**Det1 (DET1 homolog), Mus musculus**

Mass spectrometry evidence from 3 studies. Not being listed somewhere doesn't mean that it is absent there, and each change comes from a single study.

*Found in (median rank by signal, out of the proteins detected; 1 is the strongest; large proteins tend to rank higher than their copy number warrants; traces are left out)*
• IMG microglial cells — #1800 of 8100 (1 study)
• microglia — #5000 of 7400 (1 study)

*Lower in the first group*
• anti-IgM (40 h) vs naive [B cells purified from lymph nodes of adult C57BL/6 mice]: 6.8x (n=3)
• anti-IgM + anti-CD40 (40 h) vs naive [B cells purified from lymph nodes of adult C57BL/6 mice]: quantified only in naive (n=3)
• anti-IgM + anti-CD40 + IL-4 (40 h) vs naive [B cells purified from lymph nodes of adult C57BL/6 mice]: 9.8x (n=3)
• anti-IgM + IL-4 (40 h) vs naive [B cells purified from lymph nodes of adult C57BL/6 mice]: 8.4x (n=3)